## DSG2 Desmoglein 2, Bos taurus

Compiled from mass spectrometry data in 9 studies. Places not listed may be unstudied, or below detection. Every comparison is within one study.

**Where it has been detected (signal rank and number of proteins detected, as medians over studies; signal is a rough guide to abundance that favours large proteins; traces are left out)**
blastocyst; rank 640 of 2200 (2 studies, 220 to 1000)
submandibular gland; rank 1200 of 3100 (1 study)
MDBK cells; rank 1400 of 3100 (1 study)
MDBK cells (Bos taurus with Caprine alphaherpesvirus 1); rank 1500 of 3100 (1 study)
rumen epithelium; rank 1600 of 3000 (1 study)
granulosa cells; rank 2400 of 4100 (1 study)
anterior pituitary; rank 2400 of 3800 (1 study)

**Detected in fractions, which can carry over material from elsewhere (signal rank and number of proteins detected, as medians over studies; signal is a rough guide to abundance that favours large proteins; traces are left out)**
oviduct, decellularized extracellular matrix; rank 720 of 2500 (1 study)

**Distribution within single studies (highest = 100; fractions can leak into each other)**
oviduct decellularized extracellular matrix 100

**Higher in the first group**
pools of 4 in vivo-developed embryos from Holstein donor cows; blastocyst vs 8-12 cell stage: quantified only in blastocyst (n=4)